Title: Basic leucine zipper and W2 domains 2 (BZW2) in Bos taurus

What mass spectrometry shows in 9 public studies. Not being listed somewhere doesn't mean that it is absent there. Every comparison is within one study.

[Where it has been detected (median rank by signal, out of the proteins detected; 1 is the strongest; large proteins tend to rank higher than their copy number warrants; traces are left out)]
MDBK cells (Bos taurus with Caprine alphaherpesvirus 1)	rank 280 of 3100 (1 study)
MDBK cells	rank 310 of 3100 (1 study)
myoblasts	rank 830 of 4800 (1 study)
rumen epithelium	rank 840 of 3000 (1 study)
longissimus thoracis muscle	rank 390 of 600 (1 study)
granulosa cells	rank 1100 of 4100 (1 study)
skeletal muscle	rank 580 of 940 (1 study)
blastocyst	rank 1200 of 2300 (1 study)
submandibular gland	rank 1800 of 3100 (1 study)
kidney	rank 3200 of 5200 (1 study)

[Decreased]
primary bovine myoblast lines derived from skeletal muscle and expanded in culture; conventional differentiation medium vs undifferentiated myoblasts in myoblast medium: 1.6x (n=2)